## nuoH, NADH-quinone oxidoreductase subunit H, Escherichia coli

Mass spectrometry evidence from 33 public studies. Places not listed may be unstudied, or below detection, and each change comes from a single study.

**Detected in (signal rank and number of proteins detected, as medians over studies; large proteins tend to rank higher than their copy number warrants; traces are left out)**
  biofilm: #480 of 2400 (1 study)
  cultured cells: #890 of 1900 (28 studies, middle half 650 to 990)
  cultured cells (Escherichia coli with Piromyces finnis): #920 of 1600 (1 study)
  cultured cells (Escherichia coli with Escherichia phage hildybeyeler): #1200 of 2400 (1 study)

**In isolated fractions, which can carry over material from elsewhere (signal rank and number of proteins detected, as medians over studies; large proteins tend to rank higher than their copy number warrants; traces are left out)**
  cultured cells, insoluble fraction: #260 of 1900 (1 study)
  cultured cells, membrane vesicles, gradient fraction 4: #400 of 2000 (1 study)
  cultured cells, membrane vesicles, gradient fraction 3: #390 of 1600 (1 study)
  cultured cells, membrane vesicles, gradient fraction 5: #460 of 2000 (1 study)
  cultured cells, membrane vesicles, gradient fraction 6: #580 of 2000 (1 study)

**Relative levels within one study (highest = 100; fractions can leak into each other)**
  fractions of cultured cells: membrane vesicles, gradient fraction 4 100, membrane vesicles, gradient fraction 3 87, membrane vesicles, gradient fraction 5 78, membrane vesicles, gradient fraction 2 58, down to membrane vesicles 25
  fractions of cultured cells: Tris/SDS-soluble fraction 100, Tris/Triton X-100-soluble fraction 77

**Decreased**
  hfq deletion vs wild type, in Escherichia coli K-12 MG1655 cells grown in Gutnick minimal medium and nitrogen-starved for 24 h: 1.5x (n=3)
  nitroxoline-resistant mutant M1 vs wild type, in Escherichia coli ATCC 25922 grown to early stationary phase in Mueller-Hinton broth: 1.5x (n=4)
  nitroxoline-resistant mutant M7 vs wild type, in Escherichia coli ATCC 25922 grown to early stationary phase in Mueller-Hinton broth: 1.7x (n=4)

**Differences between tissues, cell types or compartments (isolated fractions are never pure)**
  Tris/Triton X-100-soluble fraction vs Tris-soluble fraction, in Escherichia coli K-12 MG1655 cells grown in LB to early stationary phase: quantified only in Triton-soluble (n=3)
  Tris/SDS-soluble fraction vs Tris-soluble fraction, in Escherichia coli K-12 MG1655 cells grown in LB to early stationary phase: quantified only in SDS-soluble (n=3)